Title: Cricetulus griseus I79_017381 Synapse-associated protein 1

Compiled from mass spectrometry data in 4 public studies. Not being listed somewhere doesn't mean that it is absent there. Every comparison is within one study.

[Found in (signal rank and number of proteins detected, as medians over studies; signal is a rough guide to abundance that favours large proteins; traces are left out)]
- CHO-K1 cells; #1300 of 4400 (3 studies)
- CHO cells; #760 of 1100 (1 study)
- CHO-K1GS cells; #1600 of 4700 (1 study)